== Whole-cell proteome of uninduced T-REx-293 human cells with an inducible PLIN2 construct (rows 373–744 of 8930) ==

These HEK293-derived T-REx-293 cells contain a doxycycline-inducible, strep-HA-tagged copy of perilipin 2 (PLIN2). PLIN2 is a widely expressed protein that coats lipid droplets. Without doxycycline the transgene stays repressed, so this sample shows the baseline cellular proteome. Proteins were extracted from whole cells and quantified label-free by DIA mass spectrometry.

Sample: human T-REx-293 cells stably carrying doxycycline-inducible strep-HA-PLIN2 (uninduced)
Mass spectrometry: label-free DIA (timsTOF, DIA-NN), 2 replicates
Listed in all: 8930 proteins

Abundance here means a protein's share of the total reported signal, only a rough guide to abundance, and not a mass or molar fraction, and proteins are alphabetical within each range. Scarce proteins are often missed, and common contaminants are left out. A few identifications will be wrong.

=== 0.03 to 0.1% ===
{"Gene": "ABCF2", "Description": "ATP-binding cassette sub-family F member 2"}
{"Gene": "ACIN1", "Description": "Apoptotic chromatin condensation inducer in the nucleus"}
{"Gene": "ACOT7", "Description": "Cytosolic acyl coenzyme A thioester hydrolase"}
{"Gene": "ACP1", "Description": "Low molecular weight phosphotyrosine protein phosphatase"}
{"Gene": "ACSS1", "Description": "Acetyl-coenzyme A synthetase 2-like, mitochondrial"}
{"Gene": "ACTR1A", "Description": "Alpha-centractin"}
{"Gene": "AHSA1", "Description": "Activator of 90 kDa heat shock protein ATPase homolog 1"}
{"Gene": "AIFM1", "Description": "Apoptosis-inducing factor 1, mitochondrial"}
{"Gene": "AK2", "Description": "Adenylate kinase 2, mitochondrial"}
{"Gene": "AKR1A1", "Description": "Aldo-keto reductase family 1 member A1"}
{"Gene": "ALDOC", "Description": "Fructose-bisphosphate aldolase C"}
{"Gene": "ANXA6", "Description": "Annexin A6"}
{"Gene": "APEX1", "Description": "DNA repair nuclease/redox regulator APEX1"}
{"Gene": "API5", "Description": "Apoptosis inhibitor 5"}
{"Gene": "ARL6IP1", "Description": "ADP-ribosylation factor-like protein 6-interacting protein 1"}
{"Gene": "ARPC4", "Description": "Actin-related protein 2/3 complex subunit 4"}
{"Gene": "ATAD3B/ATAD3A", "Description": "ATPase family AAA domain-containing protein 3B"}
{"Gene": "ATIC", "Description": "Bifunctional purine biosynthesis protein ATIC"}
{"Gene": "ATP1B3", "Description": "Sodium/potassium-transporting ATPase subunit beta-3"}
{"Gene": "ATP5ME", "Description": "ATP synthase F(0) complex subunit e, mitochondrial"}
{"Gene": "ATP5MG", "Description": "ATP synthase F(0) complex subunit g, mitochondrial"}
{"Gene": "ATP5MK", "Description": "ATP synthase F(0) complex subunit k, mitochondrial"}
{"Gene": "ATP5PD", "Description": "ATP synthase peripheral stalk subunit d, mitochondrial"}
{"Gene": "BAG2", "Description": "BAG family molecular chaperone regulator 2"}
{"Gene": "BANF1", "Description": "Barrier-to-autointegration factor"}
{"Gene": "BCAP31", "Description": "B-cell receptor-associated protein 31"}
{"Gene": "BCLAF1", "Description": "Bcl-2-associated transcription factor 1"}
{"Gene": "BLMH", "Description": "Bleomycin hydrolase"}
{"Gene": "BRIX1", "Description": "Ribosome biogenesis protein BRX1 homolog"}
{"Gene": "BSG", "Description": "Basigin"}
{"Gene": "BUB3", "Description": "Mitotic checkpoint protein BUB3"}
{"Gene": "CACYBP", "Description": "Calcyclin-binding protein"}
{"Gene": "CAD", "Description": "Multifunctional protein CAD"}
{"Gene": "CALM1/CALM2/CALM3", "Description": "Calmodulin-1"}
{"Gene": "CALU", "Description": "Calumenin"}
{"Gene": "CAND1", "Description": "Cullin-associated NEDD8-dissociated protein 1"}
{"Gene": "CAP1", "Description": "Adenylyl cyclase-associated protein 1"}
{"Gene": "CAPZA1", "Description": "F-actin-capping protein subunit alpha-1"}
{"Gene": "CAPZB", "Description": "F-actin-capping protein subunit beta"}
{"Gene": "CBX3", "Description": "Chromobox protein homolog 3"}
{"Gene": "CC2D1A", "Description": "Coiled-coil and C2 domain-containing protein 1A"}
{"Gene": "CCDC124", "Description": "Coiled-coil domain-containing protein 124"}
{"Gene": "CDC37", "Description": "Hsp90 co-chaperone Cdc37"}
{"Gene": "CHTOP", "Description": "Chromatin target of PRMT1 protein"}
{"Gene": "CKMT1A", "Description": "Creatine kinase U-type, mitochondrial"}
{"Gene": "CMPK1", "Description": "UMP-CMP kinase"}
{"Gene": "COA6", "Description": "Cytochrome c oxidase assembly factor 6 homolog"}
{"Gene": "COPA", "Description": "Coatomer subunit alpha"}
{"Gene": "COPB2", "Description": "Coatomer subunit beta'"}
{"Gene": "CORO1C", "Description": "Coronin-1C"}
{"Gene": "CSNK2A1", "Description": "Casein kinase II subunit alpha"}
{"Gene": "CSNK2B", "Description": "Casein kinase II subunit beta"}
{"Gene": "CSTB", "Description": "Cystatin-B"}
{"Gene": "CTPS1", "Description": "CTP synthase 1"}
{"Gene": "DARS1", "Description": "Aspartate--tRNA ligase, cytoplasmic"}
{"Gene": "DARS2", "Description": "Aspartate--tRNA ligase, mitochondrial"}
{"Gene": "DAZAP1", "Description": "DAZ-associated protein 1"}
{"Gene": "DCTN2", "Description": "Dynactin subunit 2"}
{"Gene": "DCXR", "Description": "L-xylulose reductase"}
{"Gene": "DDB1", "Description": "DNA damage-binding protein 1"}
{"Gene": "DDOST", "Description": "Dolichyl-diphosphooligosaccharide--protein glycosyltransferase 48 kDa subunit"}
{"Gene": "DDT", "Description": "D-dopachrome decarboxylase"}
{"Gene": "DDX1", "Description": "ATP-dependent RNA helicase DDX1"}
{"Gene": "DDX39B", "Description": "Spliceosome RNA helicase DDX39B"}
{"Gene": "DEK", "Description": "Protein DEK"}
{"Gene": "DHX15", "Description": "ATP-dependent RNA helicase DHX15"}
{"Gene": "DLD", "Description": "Dihydrolipoyl dehydrogenase, mitochondrial"}
{"Gene": "DYNC1H1", "Description": "Cytoplasmic dynein 1 heavy chain 1"}
{"Gene": "DYNC2H1", "Description": "Cytoplasmic dynein 2 heavy chain 1"}
{"Gene": "DYNLL1/DYNLL2", "Description": "Dynein light chain 1, cytoplasmic"}
{"Gene": "EBP", "Description": "3-beta-hydroxysteroid-Delta(8),Delta(7)-isomerase"}
{"Gene": "ECH1", "Description": "Delta(3,5)-Delta(2,4)-dienoyl-CoA isomerase, mitochondrial"}
{"Gene": "EDC4", "Description": "Enhancer of mRNA-decapping protein 4"}
{"Gene": "EEF1E1", "Description": "Eukaryotic translation elongation factor 1 epsilon-1"}
{"Gene": "EFTUD2", "Description": "116 kDa U5 small nuclear ribonucleoprotein component"}
{"Gene": "EIF2S2", "Description": "Eukaryotic translation initiation factor 2 subunit 2"}
{"Gene": "EIF3B", "Description": "Eukaryotic translation initiation factor 3 subunit B"}
{"Gene": "EIF3D", "Description": "Eukaryotic translation initiation factor 3 subunit D"}
{"Gene": "EIF3E", "Description": "Eukaryotic translation initiation factor 3 subunit E"}
{"Gene": "EIF3F", "Description": "Eukaryotic translation initiation factor 3 subunit F"}
{"Gene": "EIF3H", "Description": "Eukaryotic translation initiation factor 3 subunit H"}
{"Gene": "EIF3L", "Description": "Eukaryotic translation initiation factor 3 subunit L"}
{"Gene": "EIF4A3", "Description": "Eukaryotic initiation factor 4A-III"}
{"Gene": "EIF4G1", "Description": "Eukaryotic translation initiation factor 4 gamma 1"}
{"Gene": "EIF4H", "Description": "Eukaryotic translation initiation factor 4H"}
{"Gene": "ELOC", "Description": "Elongin-C"}
{"Gene": "EMD", "Description": "Emerin"}
{"Gene": "EMG1", "Description": "Ribosomal RNA small subunit methyltransferase NEP1"}
{"Gene": "EPRS1", "Description": "Bifunctional glutamate/proline--tRNA ligase"}
{"Gene": "ERP29", "Description": "Endoplasmic reticulum resident protein 29"}
{"Gene": "ESD", "Description": "S-formylglutathione hydrolase"}
{"Gene": "ETF1", "Description": "Eukaryotic peptide chain release factor subunit 1"}
{"Gene": "ETFA", "Description": "Electron transfer flavoprotein subunit alpha, mitochondrial"}
{"Gene": "ETFB", "Description": "Electron transfer flavoprotein subunit beta"}
{"Gene": "EZR", "Description": "Ezrin"}
{"Gene": "FARSA", "Description": "Phenylalanine--tRNA ligase alpha subunit"}
{"Gene": "FARSB", "Description": "Phenylalanine--tRNA ligase beta subunit"}
{"Gene": "FDPS", "Description": "Farnesyl pyrophosphate synthase"}
{"Gene": "FEN1", "Description": "Flap endonuclease 1"}
{"Gene": "FHL1", "Description": "Four and a half LIM domains protein 1"}
{"Gene": "FKBP1A", "Description": "Peptidyl-prolyl cis-trans isomerase FKBP1A"}
{"Gene": "FKBP3", "Description": "Peptidyl-prolyl cis-trans isomerase FKBP3"}
{"Gene": "FTSJ3", "Description": "pre-rRNA 2'-O-ribose RNA methyltransferase FTSJ3"}
{"Gene": "FUBP1", "Description": "Far upstream element-binding protein 1"}
{"Gene": "FUS", "Description": "RNA-binding protein FUS"}
{"Gene": "GANAB", "Description": "Neutral alpha-glucosidase AB"}
{"Gene": "GART", "Description": "Trifunctional purine biosynthetic protein adenosine-3"}
{"Gene": "GATD3", "Description": "Glutamine amidotransferase-like class 1 domain-containing protein 3, mitochondrial"}
{"Gene": "GCSH", "Description": "Glycine cleavage system H protein, mitochondrial"}
{"Gene": "GLUD1", "Description": "Glutamate dehydrogenase 1, mitochondrial"}
{"Gene": "GMPS", "Description": "GMP synthase [glutamine-hydrolyzing]"}
{"Gene": "GRPEL1", "Description": "GrpE protein homolog 1, mitochondrial"}
{"Gene": "GSPT1/GSPT2", "Description": "Eukaryotic peptide chain release factor GTP-binding subunit ERF3A"}
{"Gene": "GSR", "Description": "Glutathione reductase, mitochondrial"}
{"Gene": "H1-10", "Description": "Histone H1.10"}
{"Gene": "H2AZ1/H2AZ2", "Description": "Histone H2A.Z"}
{"Gene": "H2BC11/H2BC17/H2BC20P/…", "Description": "Histone H2B type 1-J"}
{"Gene": "HACD3", "Description": "Very-long-chain (3R)-3-hydroxyacyl-CoA dehydratase 3"}
{"Gene": "HADHA", "Description": "Trifunctional enzyme subunit alpha, mitochondrial"}
{"Gene": "HDGFL2", "Description": "Hepatoma-derived growth factor-related protein 2"}
{"Gene": "HM13", "Description": "Signal peptide peptidase"}
{"Gene": "HMGA1", "Description": "High mobility group protein HMG-I/HMG-Y"}
{"Gene": "HMGN1", "Description": "Non-histone chromosomal protein HMG-14"}
{"Gene": "HNRNPUL1", "Description": "Heterogeneous nuclear ribonucleoprotein U-like protein 1"}
{"Gene": "HPRT1", "Description": "Hypoxanthine-guanine phosphoribosyltransferase"}
{"Gene": "HSD17B12", "Description": "Very-long-chain 3-oxoacyl-CoA reductase"}
{"Gene": "HSD17B4", "Description": "Peroxisomal multifunctional enzyme type 2"}
{"Gene": "HSPH1", "Description": "Heat shock protein 105 kDa"}
{"Gene": "IARS1", "Description": "Isoleucine--tRNA ligase, cytoplasmic"}
{"Gene": "IDH3A", "Description": "Isocitrate dehydrogenase [NAD] subunit alpha, mitochondrial"}
{"Gene": "IMMT", "Description": "MICOS complex subunit MIC60"}
{"Gene": "IMPDH2", "Description": "Inosine-5'-monophosphate dehydrogenase 2"}
{"Gene": "IPO5", "Description": "Importin-5"}
{"Gene": "KIF5B", "Description": "Kinesin-1 heavy chain"}
{"Gene": "KPNA3", "Description": "Importin subunit alpha-4"}
{"Gene": "KRT18", "Description": "Keratin, type I cytoskeletal 18"}
{"Gene": "LARS1", "Description": "Leucine--tRNA ligase, cytoplasmic"}
{"Gene": "LMNA", "Description": "Prelamin-A/C"}
{"Gene": "LMNB2", "Description": "Lamin-B2"}
{"Gene": "LRPPRC", "Description": "Leucine-rich PPR motif-containing protein, mitochondrial"}
{"Gene": "LRRC47", "Description": "Leucine-rich repeat-containing protein 47"}
{"Gene": "LSM2", "Description": "U6 snRNA-associated Sm-like protein LSm2"}
{"Gene": "LTA4H", "Description": "Leukotriene A-4 hydrolase"}
{"Gene": "LUC7L3", "Description": "Luc7-like protein 3"}
{"Gene": "MAGOH/MAGOHB", "Description": "Protein mago nashi homolog"}
{"Gene": "MAPRE1", "Description": "Microtubule-associated protein RP/EB family member 1"}
{"Gene": "MARS1", "Description": "Methionine--tRNA ligase, cytoplasmic"}
{"Gene": "MAT2A", "Description": "S-adenosylmethionine synthase isoform type-2"}
{"Gene": "MCM2", "Description": "DNA replication licensing factor MCM2"}
{"Gene": "MCM5", "Description": "DNA replication licensing factor MCM5"}
{"Gene": "MCM7", "Description": "DNA replication licensing factor MCM7"}
{"Gene": "MIF", "Description": "Macrophage migration inhibitory factor"}
{"Gene": "MKI67", "Description": "Proliferation marker protein Ki-67"}
{"Gene": "MRPS34", "Description": "Small ribosomal subunit protein mS34"}
{"Gene": "MRTO4", "Description": "mRNA turnover protein 4 homolog"}
{"Gene": "MT-CO2", "Description": "Cytochrome c oxidase subunit 2"}
{"Gene": "MVD", "Description": "Diphosphomevalonate decarboxylase"}
{"Gene": "MYH9", "Description": "Myosin-9"}
{"Gene": "MYL12B/MYL12A", "Description": "Myosin regulatory light chain 12B"}
{"Gene": "MYL6", "Description": "Myosin light polypeptide 6"}
{"Gene": "NDUFA13", "Description": "NADH dehydrogenase [ubiquinone] 1 alpha subcomplex subunit 13"}
{"Gene": "NDUFA9", "Description": "NADH dehydrogenase [ubiquinone] 1 alpha subcomplex subunit 9, mitochondrial"}
{"Gene": "NDUFS3", "Description": "NADH dehydrogenase [ubiquinone] iron-sulfur protein 3, mitochondrial"}
{"Gene": "NDUFV2", "Description": "NADH dehydrogenase [ubiquinone] flavoprotein 2, mitochondrial"}
{"Gene": "NME2", "Description": "Nucleoside diphosphate kinase B"}
{"Gene": "NOP56", "Description": "Nucleolar protein 56"}
{"Gene": "NPEPPS", "Description": "Puromycin-sensitive aminopeptidase"}
{"Gene": "NSA2", "Description": "Ribosome biogenesis protein NSA2 homolog"}
{"Gene": "NSDHL", "Description": "Sterol-4-alpha-carboxylate 3-dehydrogenase, decarboxylating"}
{"Gene": "NSFL1C", "Description": "NSFL1 cofactor p47"}
{"Gene": "NSUN2", "Description": "RNA cytosine C(5)-methyltransferase NSUN2"}
{"Gene": "NUBP2", "Description": "Cytosolic Fe-S cluster assembly factor NUBP2"}
{"Gene": "NUDT21", "Description": "Cleavage and polyadenylation specificity factor subunit 5"}
{"Gene": "NUP93", "Description": "Nuclear pore complex protein Nup93"}
{"Gene": "OXCT1", "Description": "Succinyl-CoA:3-ketoacid coenzyme A transferase 1, mitochondrial"}
{"Gene": "PABPC4", "Description": "Polyadenylate-binding protein 4"}
{"Gene": "PAFAH1B2", "Description": "Platelet-activating factor acetylhydrolase IB subunit alpha2"}
{"Gene": "PAFAH1B3", "Description": "Platelet-activating factor acetylhydrolase IB subunit alpha1"}
{"Gene": "PAICS", "Description": "Bifunctional phosphoribosylaminoimidazole carboxylase/phosphoribosylaminoimidazole succinocarboxamide synthetase"}
{"Gene": "PARK7", "Description": "Parkinson disease protein 7"}
{"Gene": "PCMT1", "Description": "Protein-L-isoaspartate(D-aspartate) O-methyltransferase"}
{"Gene": "PDHA1", "Description": "Pyruvate dehydrogenase E1 component subunit alpha, somatic form, mitochondrial"}
{"Gene": "PDIA4", "Description": "Protein disulfide-isomerase A4"}
{"Gene": "PDLIM1", "Description": "PDZ and LIM domain protein 1"}
{"Gene": "PFAS", "Description": "Phosphoribosylformylglycinamidine synthase"}
{"Gene": "PFDN2", "Description": "Prefoldin subunit 2"}
{"Gene": "PFN2", "Description": "Profilin-2"}
{"Gene": "PGAM5", "Description": "Serine/threonine-protein phosphatase PGAM5, mitochondrial"}
{"Gene": "PIN4", "Description": "Peptidyl-prolyl cis-trans isomerase NIMA-interacting 4"}
{"Gene": "PLD3", "Description": "5'-3' exonuclease PLD3"}
{"Gene": "PLP2", "Description": "Proteolipid protein 2"}
{"Gene": "PLS3", "Description": "Plastin-3"}
{"Gene": "PLXNA3", "Description": "Plexin-A3"}
{"Gene": "PNN", "Description": "Pinin"}
{"Gene": "PNP", "Description": "Purine nucleoside phosphorylase"}
{"Gene": "POLR2H", "Description": "DNA-directed RNA polymerases I, II, and III subunit RPABC3"}
{"Gene": "PPIF", "Description": "Peptidyl-prolyl cis-trans isomerase F, mitochondrial"}
{"Gene": "PPP1CC/PPP1CA/PPP1CB", "Description": "Serine/threonine-protein phosphatase PP1-gamma catalytic subunit"}
{"Gene": "PPP1R12C", "Description": "Protein phosphatase 1 regulatory subunit 12C"}
{"Gene": "PPP2CB/PPP2CA", "Description": "Serine/threonine-protein phosphatase 2A catalytic subunit beta isoform"}
{"Gene": "PPP2R1A", "Description": "Serine/threonine-protein phosphatase 2A 65 kDa regulatory subunit A alpha isoform"}
{"Gene": "PPP2R2A", "Description": "Serine/threonine-protein phosphatase 2A 55 kDa regulatory subunit B alpha isoform"}
{"Gene": "PRKCSH", "Description": "Glucosidase 2 subunit beta"}
{"Gene": "PRMT1", "Description": "Protein arginine N-methyltransferase 1"}
{"Gene": "PRMT5", "Description": "Protein arginine N-methyltransferase 5"}
{"Gene": "PRPF8", "Description": "Pre-mRNA-processing-splicing factor 8"}
{"Gene": "PSAT1", "Description": "Phosphoserine aminotransferase"}
{"Gene": "PSIP1", "Description": "PC4 and SFRS1-interacting protein"}
{"Gene": "PSMA3", "Description": "Proteasome subunit alpha type-3"}
{"Gene": "PSMA6", "Description": "Proteasome subunit alpha type-6"}
{"Gene": "PSMA7", "Description": "Proteasome subunit alpha type-7"}
{"Gene": "PSMB1", "Description": "Proteasome subunit beta type-1"}
{"Gene": "PSMB2", "Description": "Proteasome subunit beta type-2"}
{"Gene": "PSMB3", "Description": "Proteasome subunit beta type-3"}
{"Gene": "PSMB4", "Description": "Proteasome subunit beta type-4"}
{"Gene": "PSMB5", "Description": "Proteasome subunit beta type-5"}
{"Gene": "PSMB6", "Description": "Proteasome subunit beta type-6"}
{"Gene": "PSMC2", "Description": "26S proteasome regulatory subunit 7"}
{"Gene": "PSMC4", "Description": "26S proteasome regulatory subunit 6B"}
{"Gene": "PSMC5", "Description": "26S proteasome regulatory subunit 8"}
{"Gene": "PSMD11", "Description": "26S proteasome non-ATPase regulatory subunit 11"}
{"Gene": "PSMD2", "Description": "26S proteasome non-ATPase regulatory subunit 2"}
{"Gene": "PSMD3", "Description": "26S proteasome non-ATPase regulatory subunit 3"}
{"Gene": "PSMG1", "Description": "Proteasome assembly chaperone 1"}
{"Gene": "PTGES3", "Description": "Prostaglandin E synthase 3"}
{"Gene": "PUF60", "Description": "Poly(U)-binding-splicing factor PUF60"}
{"Gene": "QARS1", "Description": "Glutamine--tRNA ligase"}
{"Gene": "RAB33B", "Description": "Ras-related protein Rab-33B"}
{"Gene": "RAB7A", "Description": "Ras-related protein Rab-7a"}
{"Gene": "RALY", "Description": "RNA-binding protein Raly"}
{"Gene": "RANGAP1", "Description": "Ran GTPase-activating protein 1"}
{"Gene": "RAP1B/RAP1A", "Description": "Ras-related protein Rap-1b"}
{"Gene": "RARS1", "Description": "Arginine--tRNA ligase, cytoplasmic"}
{"Gene": "RBM14", "Description": "RNA-binding protein 14"}
{"Gene": "RBM3", "Description": "RNA-binding protein 3"}
{"Gene": "RBM39", "Description": "RNA-binding protein 39"}
{"Gene": "RBX1", "Description": "E3 ubiquitin-protein ligase RBX1"}
{"Gene": "RCC1", "Description": "Regulator of chromosome condensation"}
{"Gene": "RDH11", "Description": "Retinol dehydrogenase 11"}
{"Gene": "REEP5", "Description": "Receptor expression-enhancing protein 5"}
{"Gene": "RNPS1", "Description": "RNA-binding protein with serine-rich domain 1"}
{"Gene": "RO60", "Description": "RNA-binding protein RO60"}
{"Gene": "RPA3", "Description": "Replication protein A 14 kDa subunit"}
{"Gene": "RPL21", "Description": "Large ribosomal subunit protein eL21"}
{"Gene": "RPL30", "Description": "Large ribosomal subunit protein eL30"}
{"Gene": "RPL31", "Description": "Large ribosomal subunit protein eL31"}
{"Gene": "RPL37A", "Description": "Large ribosomal subunit protein eL43"}
{"Gene": "RPN2", "Description": "Dolichyl-diphosphooligosaccharide--protein glycosyltransferase subunit 2"}
{"Gene": "RPS15", "Description": "Small ribosomal subunit protein uS19"}
{"Gene": "RPS17", "Description": "Small ribosomal subunit protein eS17"}
{"Gene": "RRM1", "Description": "Ribonucleoside-diphosphate reductase large subunit"}
{"Gene": "RTCB", "Description": "RNA-splicing ligase RtcB homolog"}
{"Gene": "RUVBL2", "Description": "RuvB-like 2"}
{"Gene": "SAFB", "Description": "Scaffold attachment factor B1"}
{"Gene": "SARNP", "Description": "SAP domain-containing ribonucleoprotein"}
{"Gene": "SARS1", "Description": "Serine--tRNA ligase, cytoplasmic"}
{"Gene": "SCP2", "Description": "Sterol carrier protein 2"}
{"Gene": "SDHB", "Description": "Succinate dehydrogenase [ubiquinone] iron-sulfur subunit, mitochondrial"}
{"Gene": "SEC22B", "Description": "Vesicle-trafficking protein SEC22b"}
{"Gene": "SERPINH1", "Description": "Serpin H1"}
{"Gene": "SF3A1", "Description": "Splicing factor 3A subunit 1"}
{"Gene": "SF3A2", "Description": "Splicing factor 3A subunit 2"}
{"Gene": "SF3A3", "Description": "Splicing factor 3A subunit 3"}
{"Gene": "SF3B2", "Description": "Splicing factor 3B subunit 2"}
{"Gene": "SF3B3", "Description": "Splicing factor 3B subunit 3"}
{"Gene": "SKP1", "Description": "S-phase kinase-associated protein 1"}
{"Gene": "SLC16A1", "Description": "Monocarboxylate transporter 1"}
{"Gene": "SMS", "Description": "Spermine synthase"}
{"Gene": "SNRNP200", "Description": "U5 small nuclear ribonucleoprotein 200 kDa helicase"}
{"Gene": "SNRPA", "Description": "U1 small nuclear ribonucleoprotein A"}
{"Gene": "SNRPA1", "Description": "U2 small nuclear ribonucleoprotein A'"}
{"Gene": "SNRPC", "Description": "U1 small nuclear ribonucleoprotein C"}
{"Gene": "SOD2", "Description": "Superoxide dismutase [Mn], mitochondrial"}
{"Gene": "SPTAN1", "Description": "Spectrin alpha chain, non-erythrocytic 1"}
{"Gene": "SRP9", "Description": "Signal recognition particle 9 kDa protein"}
{"Gene": "SRPRB", "Description": "Signal recognition particle receptor subunit beta"}
{"Gene": "SRRM2", "Description": "Serine/arginine repetitive matrix protein 2"}
{"Gene": "SRSF10", "Description": "Serine/arginine-rich splicing factor 10"}
{"Gene": "SRSF2", "Description": "Serine/arginine-rich splicing factor 2"}
{"Gene": "SRSF6", "Description": "Serine/arginine-rich splicing factor 6"}
{"Gene": "SSR3", "Description": "Translocon-associated protein subunit gamma"}
{"Gene": "SSR4", "Description": "Translocon-associated protein subunit delta"}
{"Gene": "SSRP1", "Description": "FACT complex subunit SSRP1"}
{"Gene": "STT3A", "Description": "Dolichyl-diphosphooligosaccharide--protein glycosyltransferase subunit STT3A"}
{"Gene": "STUB1", "Description": "E3 ubiquitin-protein ligase CHIP"}
{"Gene": "SUPT16H", "Description": "FACT complex subunit SPT16"}
{"Gene": "TALDO1", "Description": "Transaldolase"}
{"Gene": "TARS1", "Description": "Threonine--tRNA ligase 1, cytoplasmic"}
{"Gene": "TBCA", "Description": "Tubulin-specific chaperone A"}
{"Gene": "TBCB", "Description": "Tubulin-folding cofactor B"}
{"Gene": "TCOF1", "Description": "Treacle protein"}
{"Gene": "TECR", "Description": "Very-long-chain enoyl-CoA reductase"}
{"Gene": "THRAP3", "Description": "Thyroid hormone receptor-associated protein 3"}
{"Gene": "TIMM13", "Description": "Mitochondrial import inner membrane translocase subunit Tim13"}
{"Gene": "TIMM23", "Description": "Mitochondrial import inner membrane translocase subunit Tim23"}
{"Gene": "TIMM44", "Description": "Mitochondrial import inner membrane translocase subunit TIM44"}
{"Gene": "TIMM50", "Description": "Mitochondrial import inner membrane translocase subunit TIM50"}
{"Gene": "TMED10", "Description": "Transmembrane emp24 domain-containing protein 10"}
{"Gene": "TMEM33", "Description": "Transmembrane protein 33"}
{"Gene": "TMX1", "Description": "Thioredoxin-related transmembrane protein 1"}
{"Gene": "TOMM40", "Description": "Mitochondrial import receptor subunit TOM40 homolog"}
{"Gene": "TOP1", "Description": "DNA topoisomerase 1"}
{"Gene": "TOP2A", "Description": "DNA topoisomerase 2-alpha"}
{"Gene": "TP53I11", "Description": "Tumor protein p53-inducible protein 11"}
{"Gene": "TPM4", "Description": "Tropomyosin alpha-4 chain"}
{"Gene": "TPT1", "Description": "Translationally-controlled tumor protein"}
{"Gene": "TRA2A", "Description": "Transformer-2 protein homolog alpha"}
{"Gene": "TRA2B", "Description": "Transformer-2 protein homolog beta"}
{"Gene": "TRIP11", "Description": "Thyroid receptor-interacting protein 11"}
{"Gene": "TSFM", "Description": "Elongation factor Ts, mitochondrial"}
{"Gene": "TUBA4B", "Description": "Tubulin-like protein alpha-4B"}
{"Gene": "TUBB2A/TUBB2B", "Description": "Tubulin beta-2A chain"}
{"Gene": "TUBB4B/TUBB2A/TUBB2B", "Description": "Tubulin beta-4B chain"}
{"Gene": "TXNDC5", "Description": "Thioredoxin domain-containing protein 5"}
{"Gene": "UBE2L3", "Description": "Ubiquitin-conjugating enzyme E2 L3"}
{"Gene": "UBE2N", "Description": "Ubiquitin-conjugating enzyme E2 N"}
{"Gene": "UBE2V1/UBE2V2", "Description": "Ubiquitin-conjugating enzyme E2 variant 1"}
{"Gene": "UQCRC1", "Description": "Cytochrome b-c1 complex subunit 1, mitochondrial"}
{"Gene": "UQCRFS1", "Description": "Cytochrome b-c1 complex subunit Rieske, mitochondrial"}
{"Gene": "VAMP2/VAMP3", "Description": "Vesicle-associated membrane protein 2"}
{"Gene": "VAMP3", "Description": "Vesicle-associated membrane protein 3"}
{"Gene": "VARS1", "Description": "Valine--tRNA ligase"}
{"Gene": "VBP1", "Description": "Prefoldin subunit 3"}
{"Gene": "VCL", "Description": "Vinculin"}
{"Gene": "XPO1", "Description": "Exportin-1"}
{"Gene": "YARS1", "Description": "Tyrosine--tRNA ligase, cytoplasmic"}
{"Gene": "YWHAH", "Description": "14-3-3 protein eta"}
{"Gene": "ZNF207", "Description": "BUB3-interacting and GLEBS motif-containing protein ZNF207"}

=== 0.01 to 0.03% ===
{"Symbol": "ABCF1", "Description": "ATP-binding cassette sub-family F member 1"}
{"Symbol": "ACTBL2", "Description": "Beta-actin-like protein 2"}
{"Symbol": "ADAR", "Description": "Double-stranded RNA-specific adenosine deaminase"}
{"Symbol": "ATXN10", "Description": "Ataxin-10"}
{"Symbol": "CHCHD3", "Description": "MICOS complex subunit MIC19"}
{"Symbol": "DDX18", "Description": "ATP-dependent RNA helicase DDX18"}
{"Symbol": "DRG1", "Description": "Developmentally-regulated GTP-binding protein 1"}
{"Symbol": "DYNLRB1", "Description": "Dynein light chain roadblock-type 1"}
{"Symbol": "EIF3J", "Description": "Eukaryotic translation initiation factor 3 subunit J"}
{"Symbol": "EPB41L2", "Description": "Band 4.1-like protein 2"}
{"Symbol": "GNAS", "Description": "Guanine nucleotide-binding protein G(s) subunit alpha isoforms XLas"}
{"Symbol": "HADHB", "Description": "Trifunctional enzyme subunit beta, mitochondrial"}
{"Symbol": "HDLBP", "Description": "Vigilin"}
{"Symbol": "HINT3", "Description": "Adenosine 5'-monophosphoramidase HINT3"}
{"Symbol": "IPO7", "Description": "Importin-7"}
{"Symbol": "IRS4", "Description": "Insulin receptor substrate 4"}
{"Symbol": "KDM7A", "Description": "Lysine-specific demethylase 7A"}
{"Symbol": "MIA3", "Description": "Transport and Golgi organization protein 1 homolog"}
{"Symbol": "MOGS", "Description": "Mannosyl-oligosaccharide glucosidase"}
{"Symbol": "NDUFB10", "Description": "NADH dehydrogenase [ubiquinone] 1 beta subcomplex subunit 10"}
{"Symbol": "NOC2L", "Description": "Nucleolar complex protein 2 homolog"}
{"Symbol": "NTMT1", "Description": "N-terminal Xaa-Pro-Lys N-methyltransferase 1"}
{"Symbol": "NUDT5", "Description": "ADP-sugar pyrophosphatase"}
{"Symbol": "OLA1", "Description": "Obg-like ATPase 1"}
{"Symbol": "PDAP1", "Description": "28 kDa heat- and acid-stable phosphoprotein"}
{"Symbol": "PDCD6IP", "Description": "Programmed cell death 6-interacting protein"}
{"Symbol": "PES1", "Description": "Pescadillo homolog"}
{"Symbol": "PRPF19", "Description": "Pre-mRNA-processing factor 19"}
{"Symbol": "PSMA5", "Description": "Proteasome subunit alpha type-5"}
{"Symbol": "PSMC1", "Description": "26S proteasome regulatory subunit 4"}
{"Symbol": "PSMD1", "Description": "26S proteasome non-ATPase regulatory subunit 1"}
{"Symbol": "PSMD6", "Description": "26S proteasome non-ATPase regulatory subunit 6"}
{"Symbol": "RBM4B/RBM4", "Description": "RNA-binding protein 4B"}
{"Symbol": "RCN1", "Description": "Reticulocalbin-1"}
{"Symbol": "RNPEP", "Description": "Aminopeptidase B"}
{"Symbol": "RPL39/RPL39P5", "Description": "Large ribosomal subunit protein eL39"}
{"Symbol": "SLC25A6", "Description": "ADP/ATP translocase 3"}
{"Symbol": "UBA2", "Description": "SUMO-activating enzyme subunit 2"}
{"Symbol": "UBE2M", "Description": "NEDD8-conjugating enzyme Ubc12"}
{"Symbol": "UTRN", "Description": "Utrophin"}
{"Symbol": "WARS1", "Description": "Tryptophan--tRNA ligase, cytoplasmic"}
{"Symbol": "YTHDF2", "Description": "YTH domain-containing family protein 2"}
{"Symbol": "ZMPSTE24", "Description": "CAAX prenyl protease 1 homolog"}
{"Symbol": "ZNF326", "Description": "DBIRD complex subunit ZNF326"}